Macaca mulatta ACO2, Aconitate hydratase, mitochondrial

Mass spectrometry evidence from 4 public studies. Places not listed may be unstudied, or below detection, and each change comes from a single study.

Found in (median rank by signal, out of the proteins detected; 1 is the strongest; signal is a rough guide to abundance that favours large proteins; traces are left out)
- kidney  #50 of 5900 (1 study)
- heart  #47 of 3300 (1 study)
- primary visual cortex  #37 of 1200 (1 study)
- hypothalamus  #89 of 6100 (1 study)
- supramarginal gyrus  #99 of 6200 (1 study)
- thymus  #110 of 6800 (1 study)
- entorhinal cortex  #50 of 1300 (1 study)
- adrenal gland  #130 of 7100 (1 study)
- dorsolateral prefrontal cortex  #53 of 1100 (1 study)
- superior temporal gyrus  #140 of 6000 (1 study)
- hippocampus  #150 of 5800 (1 study)
- frontal pole  #150 of 6000 (1 study)
- skeletal muscle  #110 of 2000 (1 study)
- duodenum  #200 of 5900 (1 study)
- ileocecum  #250 of 5300 (1 study)
- pituitary gland  #310 of 7200 (1 study)
- thyroid gland  #270 of 5000 (1 study)
- fallopian tube  #340 of 6400 (1 study)
- facial skin  #260 of 3400 (1 study)
- pancreas  #340 of 5300 (1 study)
- carotid artery  #330 of 4500 (1 study)
- skin of back  #360 of 5300 (1 study)
- spleen  #460 of 6400 (1 study)
- stomach  #480 of 6600 (1 study)
- ovary  #420 of 4400 (1 study)
- liver  #450 of 4900 (1 study)
- cecum  #540 of 6500 (1 study)
- femoral vein  #480 of 3300 (1 study)
- femoral artery  #510 of 3500 (1 study)
- uterus  #630 of 4800 (1 study)
- lung  #760 of 6200 (1 study)
- seminal plasma  #470 of 1600 (1 study)
- aortic arch  #990 of 4800 (1 study)

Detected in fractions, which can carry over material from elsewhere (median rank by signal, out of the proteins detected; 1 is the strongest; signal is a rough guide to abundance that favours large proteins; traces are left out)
- prefrontal cortex, heat-stable fraction  #270 of 1200 (1 study)